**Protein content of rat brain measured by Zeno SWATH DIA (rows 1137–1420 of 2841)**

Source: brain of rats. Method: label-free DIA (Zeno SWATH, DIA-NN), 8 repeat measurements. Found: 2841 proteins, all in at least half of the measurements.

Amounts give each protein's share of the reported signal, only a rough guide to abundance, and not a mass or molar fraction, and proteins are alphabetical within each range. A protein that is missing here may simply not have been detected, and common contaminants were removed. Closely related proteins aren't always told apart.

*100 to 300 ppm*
Acyl-coenzyme A thioesterase 2, mitochondrial (Acot2) [O55171]; Long-chain-fatty-acid--CoA ligase 1 (Acsl1) [P18163]; Aminoacylase-1A (Acy1a) [Q6AYS7]; Arf-GAP with GTPase, ANK repeat and PH domain-containing protein 2 (Agap2) [Q8CGU4]; Aflatoxin B1 aldehyde reductase member 2 (Akr7a2) [Q8CG45]; AP-3 complex subunit mu-2 (Ap3m2) [P53678]; Beta-arrestin-1 (Arrb1) [P29066]; Barrier-to-autointegration factor (Banf1) [Q9R1T1]; eIF5-mimic protein 2 (Bzw1) [Q6P7P5]; Complement C3 (C3) [P01026]; Serine/threonine-protein kinase MRCK beta (Cdc42bpb) [Q7TT49]; Cytochrome c oxidase subunit 6A1, mitochondrial (Cox6a1) [P10818]; Carboxypeptidase E (Cpe) [P15087]; Disks large homolog 3 (Dlg3) [Q62936]; Ethylmalonyl-CoA decarboxylase (Echdc1) [Q6AYG5]; Enoyl-CoA delta isomerase 1, mitochondrial (Eci1) [P23965]; Eukaryotic peptide chain release factor subunit 1 (Etf1) [Q5U2Q7]; Electron transfer flavoprotein-ubiquinone oxidoreductase, mitochondrial (Etfdh) [Q6UPE1]; Exocyst complex component 5 (Exoc5) [P97878]; Oxaloacetate tautomerase FAHD1, mitochondrial (Fahd1) [Q6AYQ8]; Mitochondrial fission 1 protein (Fis1) [P84817]; Lysophospholipase D GDPD1 (Gdpd1) [Q0VGK4]; Glutathione hydrolase 7 (Ggt7) [Q99MZ4]; Guanine nucleotide-binding protein G(olf) subunit alpha (Gnal) [P38406]; Glutamate receptor ionotropic, NMDA 1 (Grin1) [P35439]; Glutathione reductase (Gsr) [P70619]; Glycogenin-1 (Gyg1) [O08730]; Hepatoma-derived growth factor (Hdgf) [Q8VHK7]; Peroxisomal multifunctional enzyme type 2 (Hsd17b4) [P97852].
Isoamyl acetate-hydrolyzing esterase 1 homolog (Iah1) [Q711G3]; Inter-alpha-trypsin inhibitor heavy chain H3 (Itih3) [Q63416]; Lysine--tRNA ligase (Kars1) [Q5XIM7]; Acyl-protein thioesterase 1 (Lypla1) [P70470]; Cation-dependent mannose-6-phosphate receptor (M6pr) [Q6AY20]; Mannose-6-phosphate isomerase (Mpi) [Q68FX1]; Murinoglobulin-1 (Mug1) [Q03626]; Nicotinamide phosphoribosyltransferase (Nampt) [Q80Z29]; Protein NDRG1 (Ndrg1) [Q6JE36]; E3 ubiquitin-protein ligase NEDD4 (Nedd4) [Q62940]; Neurexin-3 (Nrxn3) [Q07310]; Nucleobindin-1 (Nucb1) [Q63083]; Protein numb homolog (Numb) [Q2LC84]; Phosphatase and actin regulator 1 (Phactr1) [P62024]; Phosphatidylinositol-binding clathrin assembly protein (Picalm) [O55012]; Serum paraoxonase/arylesterase 2 (Pon2) [Q6AXM8]; Protein phosphatase 1A (Ppm1a) [P20650]; Protein phosphatase 1E (Ppm1e) [Q80Z30]; cAMP-dependent protein kinase catalytic subunit beta (Prkacb) [P68182]; Protein arginine N-methyltransferase 1 (Prmt1) [Q63009]; Major prion protein (Prnp) [P13852]; Tyrosine-protein phosphatase non-receptor type 5 (Ptpn5) [P35234]; KH domain-containing RNA-binding protein QKI (Qki) [Q91XU1]; Ras-related protein Rab-4B (Rab4b) [P51146]; 2-iminobutanoate/2-iminopropanoate deaminase (Rida) [P52759]; Small ribosomal subunit protein eS17 (Rps17) [P04644]; Scaffold attachment factor B1 (Safb) [O88453]; Serine protease inhibitor A3K (Serpina3k) [P05545]; Tricarboxylate transport protein, mitochondrial (Slc25a1) [P32089].
Translocon-associated protein subunit alpha (Ssr1) [Q7TPJ0]; Serine/threonine-protein kinase 24 (Stk24) [B0LT89]; Threonine--tRNA ligase 1, cytoplasmic (Tars1) [Q5XHY5]; Transmembrane emp24 domain-containing protein 9 (Tmed9) [Q5I0E7]; Mitochondrial import receptor subunit TOM22 homolog (Tomm22) [Q75Q41]; Tubulin polymerization-promoting protein family member 3 (Tppp3) [Q5PPN5]; Thioredoxin domain-containing protein 12 (Txndc12) [Q498E0]; Ubiquitin-conjugating enzyme E2 D2 (Ube2d2) [P62839]; General vesicular transport factor p115 (Uso1) [P41542]; Deubiquitinating protein VCPIP1 (Vcpip1) [Q8CF97]; Vacuolar protein sorting-associated protein 45 (Vps45) [O08700]; Xaa-Pro aminopeptidase 1 (Xpnpep1) [O54975]; Y-box-binding protein 1 (Ybx1) [P62961].

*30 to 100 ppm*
3-ketoacyl-CoA thiolase, mitochondrial (Acaa2) [P13437]; Very long-chain specific acyl-CoA dehydrogenase, mitochondrial (Acadvl) [P45953]; Acyl-CoA-binding domain-containing protein 6 (Acbd6) [Q5RJK8]; Acyl-coenzyme A thioesterase 8 (Acot8) [Q8VHK0]; Acyl-coenzyme A synthetase ACSM5, mitochondrial (Acsm5) [Q6AYT9]; Arf-GAP with dual PH domain-containing protein 2 (Adap2) [Q9JK15]; Arf-GAP domain and FG repeat-containing protein 1 (Agfg1) [Q4KLH5]; Apoptosis-inducing factor 1, mitochondrial (Aifm1) [Q9JM53]; A-kinase anchor protein 12 (Akap12) [Q5QD51]; Retinaldehyde dehydrogenase 3 (Aldh1a3) [Q8K4D8].
Aldehyde dehydrogenase family 3 member A2 (Aldh3a2) [P30839]; Delta-1-pyrroline-5-carboxylate dehydrogenase, mitochondrial (Aldh4a1) [P0C2X9]; AMP deaminase 2 (Ampd2) [Q02356]; Annexin A4 (Anxa4) [P55260]; Acylamino-acid-releasing enzyme (Apeh) [P13676]; Apolipoprotein B-100 (Apob) [Q7TMA5]; Coatomer subunit delta (Arcn1) [Q66H80]; ADP-ribosylation factor 4 (Arf4) [P61751]; ADP-ribosylation factor GTPase-activating protein 1 (Arfgap1) [Q62848]; Rho GTPase-activating protein 44 (Arhgap44) [F1LQX4].
Armadillo repeat-containing protein 10 (Armc10) [B1WBW4]; Arylsulfatase B (Arsb) [P50430]; Arf-GAP with SH3 domain, ANK repeat and PH domain-containing protein 1 (Asap1) [Q1AAU6]; Sodium/potassium-transporting ATPase subunit alpha-4 (Atp1a4) [Q64541]; Sodium/potassium-transporting ATPase subunit beta-3 (Atp1b3) [Q63377]; V-type proton ATPase 16 kDa proteolipid subunit c (Atp6v0c) [P63081]; Biliverdin reductase A (Blvra) [P46844]; BTB/POZ domain-containing protein 8 (Btbd8) [D4A0X3]; Carbonic anhydrase 4 (Ca4) [P48284]; Voltage-dependent R-type calcium channel subunit alpha-1E (Cacna1e) [Q07652].
Voltage-dependent calcium channel subunit alpha-2/delta-3 (Cacna2d3) [Q8CFG5]; Voltage-dependent L-type calcium channel subunit beta-1 (Cacnb1) [P54283]; Voltage-dependent L-type calcium channel subunit beta-3 (Cacnb3) [P54287]; Calcium/calmodulin-dependent protein kinase kinase 2 (Camkk2) [O88831]; Caprin-1 (Caprin1) [Q5M9G3]; Caveolae-associated protein 1 (Cavin1) [P85125]; Mitochondrial potassium channel (Ccdc51) [Q5PPN7]; CD2-associated protein (Cd2ap) [F1LRS8]; Cadherin-2 (Cdh2) [Q9Z1Y3]; CUGBP Elav-like family member 1 (Celf1) [Q4QQT3].
Charged multivesicular body protein 3 (Chmp3) [Q8CGS4]; Cysteine and histidine-rich domain-containing protein 1 (Chordc1) [D4A4T9]; CAP-Gly domain-containing linker protein 2 (Clip2) [O55156]; N-acylneuraminate cytidylyltransferase (Cmas) [P69060]; Carboxymethylenebutenolidase homolog (Cmbl) [Q7TP52]; Contactin-2 (Cntn2) [P22063]; Catechol O-methyltransferase (Comt) [P22734]; Coatomer subunit beta' (Copb2) [O35142]; Carbamoyl-phosphate synthase [ammonia], mitochondrial (Cps1) [P07756]; Cold shock domain-containing protein E1 (Csde1) [P18395].
Procathepsin L (Ctsl) [P07154]; NADH-cytochrome b5 reductase 1 (Cyb5r1) [Q5EB81]; Lanosterol 14-alpha demethylase (Cyp51a1) [Q64654]; CXXC motif containing zinc binding protein (Czib) [Q498R7]; Dynactin subunit 4 (Dctn4) [Q9QUR2]; Neuronal migration protein doublecortin (Dcx) [Q9ESI7]; Dehydrogenase/reductase SDR family member 4 (Dhrs4) [Q8VID1]; Dystrophin (Dmd) [P11530]; Delta(3,5)-Delta(2,4)-dienoyl-CoA isomerase, mitochondrial (Ech1) [Q62651]; Eukaryotic translation initiation factor 2 subunit 1 (Eif2s1) [P68101].
Eukaryotic translation initiation factor 2 subunit 3, X-linked (Eif2s3) [P81795]; Eukaryotic translation initiation factor 3 subunit A (Eif3a) [Q1JU68]; Eukaryotic translation initiation factor 3 subunit C (Eif3c) [B5DFC8]; Eukaryotic translation initiation factor 3 subunit D (Eif3d) [Q6AYK8]; Eukaryotic translation initiation factor 3 subunit E (Eif3e) [Q641X8]; Eukaryotic translation initiation factor 3 subunit J (Eif3j) [A0JPM9]; Eukaryotic translation initiation factor 6 (Eif6) [Q3KRD8]; Embigin (Emb) [O88775]; Echinoderm microtubule-associated protein-like 2 (Eml2) [Q6P6T4]; Glutamyl aminopeptidase (Enpep) [P50123].
Ectonucleotide pyrophosphatase/phosphodiesterase family member 5 (Enpp5) [P84039]; Ephrin type-B receptor 1 (Ephb1) [P09759]; Erlin-2 (Erlin2) [B5DEH2]; Farnesyl pyrophosphate synthase (Fdps) [P05369]; NADPH:adrenodoxin oxidoreductase, mitochondrial (Fdxr) [P56522]; Flotillin-1 (Flot1) [Q9Z1E1]; Glutamate decarboxylase 1 (Gad1) [P18088]; Glutamate--cysteine ligase catalytic subunit (Gclc) [P19468]; Guanine nucleotide-binding protein subunit alpha-13 (Gna13) [Q6Q7Y5]; Glutathione peroxidase 1 (Gpx1) [P04041].
Glutamate receptor 3 (Gria3) [P19492]; GRIP1-associated protein 1 (Gripap1) [Q9JHZ4]; General transcription factor II-I (Gtf2i) [Q5U2Y1]; Guanylate cyclase soluble subunit beta-1 (Gucy1b1) [P20595]; Hyaluronan and proteoglycan link protein 2 (Hapln2) [Q9ESM2]; Tyrosine-protein kinase HCK (Hck) [P50545]; Potassium/sodium hyperpolarization-activated cyclic nucleotide-gated channel 2 (Hcn2) [Q9JKA9]; Probable E3 ubiquitin-protein ligase HERC4 (Herc4) [Q5PQN1]; Hepatocyte growth factor-regulated tyrosine kinase substrate (Hgs) [Q9JJ50]; Hydroxymethylglutaryl-CoA synthase, mitochondrial (Hmgcs2) [P22791].
Homer protein homolog 2 (Homer2) [O88801]; Hemopexin (Hpx) [P20059]; Hydroxysteroid dehydrogenase-like protein 2 (Hsdl2) [Q4V8F9]; Serine protease HTR4 (Htra4) [D3ZKF5]; Immunoglobulin superfamily member 21 (Igsf21) [M0RAS4]; Interleukin enhancer-binding factor 3 (Ilf3) [Q9JIL3]; Inositol polyphosphate-4-phosphatase type I A (Inpp4a) [Q62784]; IQ motif and SEC7 domain-containing protein 3 (Iqsec3) [Q76M68]; Inositol-3-phosphate synthase 1 (Isyna1) [Q6AYK3]; Potassium voltage-gated channel subfamily A member 2 (Kcna2) [P63142].
Calcium-activated potassium channel subunit alpha-1 (Kcnma1) [Q62976]; Kinesin heavy chain isoform 5C (Kif5c) [P56536]; Importin subunit alpha-5 (Kpna1) [P83953]; Kynurenine--oxoglutarate transaminase 3 (Kyat3) [Q58FK9]; Laminin subunit beta-2 (Lamb2) [P15800]; Lysosome-associated membrane glycoprotein 1 (Lamp1) [P14562]; Lethal(2) giant larvae protein homolog 1 (Llgl1) [Q8K4K5]; Protein ERGIC-53 (Lman1) [Q62902]; Low-density lipoprotein receptor-related protein 2 (Lrp2) [P98158]; Leukotriene A-4 hydrolase (Lta4h) [P30349].
Tyrosine-protein kinase Lyn (Lyn) [Q07014]; Protein LZIC (Lzic) [Q5PQN7]; Microtubule-associated protein 1S (Map1s) [P0C5W1]; Serine/threonine-protein kinase MARK2 (Mark2) [O08679]; Methionine adenosyltransferase 2 subunit beta (Mat2b) [Q5U2R0]; Mitofusin-2 (Mfn2) [Q8R500]; Mitochondrial intermediate peptidase (Mipep) [Q01992]; Malectin (Mlec) [Q5FVQ4]; N-acylethanolamine-hydrolyzing acid amidase (Naaa) [Q5KTC7]; ATP-dependent (S)-NAD(P)H-hydrate dehydratase (Naxd) [D4AAT7].
Neuronal calcium sensor 1 (Ncs1) [P62168]; N-terminal EF-hand calcium-binding protein 2 (Necab2) [F1LQY6]; Glycylpeptide N-tetradecanoyltransferase 1 (Nmt1) [Q8K1Q0]; Nucleophosmin (Npm1) [P13084]; Neuronal pentraxin-1 (Nptx1) [P47971]; Bis(5'-nucleosyl)-tetraphosphatase [asymmetrical] (Nudt2) [Q6PEC0]; Cleavage and polyadenylation specificity factor subunit 5 (Nudt21) [Q4KM65]; Numb-like protein (Numbl) [A1L1I3]; Protein kinase C and casein kinase substrate in neurons 2 protein (Pacsin2) [Q9QY17]; Propionyl-CoA carboxylase alpha chain, mitochondrial (Pcca) [P14882].
Protein piccolo (Pclo) [Q9JKS6]; Ethanolamine-phosphate cytidylyltransferase (Pcyt2) [O88637]; cAMP and cAMP-inhibited cGMP 3',5'-cyclic phosphodiesterase 10A (Pde10a) [Q9QYJ6]; Serine/threonine-protein phosphatase PGAM5, mitochondrial (Pgam5) [Q562B5]; Phosphatidylinositol 5-phosphate 4-kinase type-2 beta (Pip4k2b) [O88377]; Phosphatidylinositol 5-phosphate 4-kinase type-2 gamma (Pip4k2c) [O88370]; Membrane-associated phosphatidylinositol transfer protein 1 (Pitpnm1) [Q5U2N3]; Phospholipase A-2-activating protein (Plaa) [P54319]; Mitochondrial-processing peptidase subunit alpha (Pmpca) [P20069]; RNA-binding protein PNO1 (Pno1) [Q6VBQ8].
Protein phosphatase 1 regulatory subunit 12A (Ppp1r12a) [Q10728]; Palmitoyl-protein thioesterase 1 (Ppt1) [P45479]; Exopolyphosphatase PRUNE1 (Prune1) [Q6AYG3]; PC4 and SFRS1-interacting protein (Psip1) [Q812D1]; 26S proteasome non-ATPase regulatory subunit 1 (Psmd1) [O88761]; 26S proteasome non-ATPase regulatory subunit 9 (Psmd9) [Q9WTV5]; Proteasome inhibitor PI31 subunit (Psmf1) [Q5XIU5]; Paraspeckle component 1 (Pspc1) [Q4KLH4]; Prostaglandin reductase 2 (Ptgr2) [Q5BK81]; Protein-tyrosine kinase 2-beta (Ptk2b) [P70600].
Ras-related protein Rab-31 (Rab31) [Q6GQP4]; Ras-related protein Rab-34 (Rab34) [Q5U1Y1]; Rab3 GTPase-activating protein non-catalytic subunit (Rab3gap2) [Q5U1Z0]; Ras-related protein Rab-4A (Rab4a) [P05714]; Geranylgeranyl transferase type-2 subunit beta (Rabggtb) [Q08603]; Guanine nucleotide exchange factor MSS4 (Rabif) [Q08326]; Ral GTPase-activating protein subunit alpha-1 (Ralgapa1) [O55007]; Arginine--tRNA ligase, cytoplasmic (Rars1) [P40329]; Oligoribonuclease, mitochondrial (Rexo2) [Q5U1X1]; Regulator of G-protein signaling 12 (Rgs12) [O08774].
Regulator of G-protein signaling 7-binding protein (Rgs7bp) [Q5FVH8]; Regulating synaptic membrane exocytosis protein 1 (Rims1) [Q9JIR4]; Large ribosomal subunit protein eL42 (Rpl36a) [P83883]; Large ribosomal subunit protein eL43 (Rpl37a) [P61515]; Small ribosomal subunit protein uS19 (Rps15) [P62845]; Small ribosomal subunit protein eS24 (Rps24) [P62850]; Small ribosomal subunit protein uS7 (Rps5) [P24050]; RuvB-like 1 (Ruvbl1) [P60123]; Sodium channel protein type 8 subunit alpha (Scn8a) [O88420]; Syntenin-1 (Sdcbp) [Q9JI92].
Protein transport protein Sec31A (Sec31a) [Q9Z2Q1]; SH3 and multiple ankyrin repeat domains protein 1 (Shank1) [Q9WV48]; SH3 and multiple ankyrin repeat domains protein 2 (Shank2) [Q9QX74]; NAD-dependent protein deacylase sirtuin-5, mitochondrial (Sirt5) [Q68FX9]; Solute carrier family 12 member 1 (Slc12a1) [P55016]; Urea transporter 1 (Slc14a1) [P97689]; Solute carrier family 15 member 2 (Slc15a2) [Q63424]; Mitochondrial carnitine/acylcarnitine carrier protein (Slc25a20) [P97521]; Mitochondrial outer membrane protein SLC25A46 (Slc25a46) [Q5EB62]; Vesicular inhibitory amino acid transporter (Slc32a1) [O35458].
Choline transporter-like protein 1 (Slc44a1) [Q8VII6]; Choline transporter-like protein 2 (Slc44a2) [B4F795]; Large neutral amino acids transporter small subunit 1 (Slc7a5) [Q63016]; Syntaphilin (Snph) [B5DF41]; Lupus La protein homolog (Ssb) [P38656]; Single-stranded DNA-binding protein, mitochondrial (Ssbp1) [P28042]; Syntaxin-binding protein 5 (Stxbp5) [Q9WU70]; Sulfotransferase 4A1 (Sult4a1) [P63047]; Synaptojanin-2-binding protein (Synj2bp) [Q9WVJ4]; Synaptotagmin-12 (Syt12) [P97610].
Transgelin-2 (Tagln2) [Q5XFX0]; Protein THEM6 (Them6) [Q5XIE1]; Thiamine-triphosphatase (Thtpa) [Q8CGV7]; Mitochondrial import inner membrane translocase subunit TIM44 (Timm44) [O35094]; Transmembrane emp24 domain-containing protein 10 (Tmed10) [Q63584]; Thymosin beta-4 (Tmsb4x) [P62329]; Thioredoxin-related transmembrane protein 2 (Tmx2) [Q5XIK2]; Mitochondrial import receptor subunit TOM34 (Tomm34) [Q3KRD5]; Tumor protein D54 (Tpd52l2) [Q6PCT3]; Transformer-2 protein homolog beta (Tra2b) [P62997].
Transcription intermediary factor 1-beta (Trim28) [O08629]; Triple functional domain protein (Trio) [F1M0Z1]; Tumor susceptibility gene 101 protein (Tsg101) [Q6IRE4]; Ubiquitin-like modifier-activating enzyme 5 (Uba5) [Q5M7A4]; Ubiquilin-1 (Ubqln1) [Q9JJP9]; Protein unc-13 homolog A (Unc13a) [Q62768]; Ubiquinol-cytochrome-c reductase complex assembly factor 2 (Uqcc2) [B5DFN3]; Ubiquitin carboxyl-terminal hydrolase 46 (Usp46) [F1M625]; Vinculin (Vcl) [P85972]; Vacuolar protein sorting-associated protein 33B (Vps33b) [Q63616].
Syndetin (Vps50) [F1LSG8]; Actin nucleation-promoting factor WASL (Wasl) [O08816]; Outer kinetochore KNL1 complex subunit ZWINT (Zwint) [Q8VIL3].